# 5568555 (Uncharacterized protein) in Aedes aegypti

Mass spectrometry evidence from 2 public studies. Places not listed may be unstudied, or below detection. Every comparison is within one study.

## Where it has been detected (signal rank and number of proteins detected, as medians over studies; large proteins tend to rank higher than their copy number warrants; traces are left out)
- Aag-2 cells; #700 of 1400 (1 study)
- Aag-2 cells (Aedes aegypti with Chikungunya virus); #770 of 1300 (1 study)
- testis (Aedes aegypti with Wolbachia pipientis); #1300 of 2400 (1 study)

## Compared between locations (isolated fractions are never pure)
- early embryo vs testis — Aedes aegypti — quantified only in testis (n=3)